P37NB, p37NB protein, Gallus gallus [Q9DEQ5]

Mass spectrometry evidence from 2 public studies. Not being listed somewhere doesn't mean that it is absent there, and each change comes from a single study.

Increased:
• day 15 vs day 1 of chondrogenic culture, in chondrogenic micromass cultures from chicken embryonic limb bud chondroprogenitor cells: 3.2x (n=3)
• day 6 vs day 1 of chondrogenic culture, in chondrogenic micromass cultures from chicken embryonic limb bud chondroprogenitor cells: 5.9x (n=3)

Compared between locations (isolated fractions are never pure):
• migrasomes (collagen) vs cell body, in Gallus gallus embryo cells: 1.8x higher (n=3)
• migrasomes (trypsin) vs cell body, in Gallus gallus embryo cells: 1.8x higher (n=2)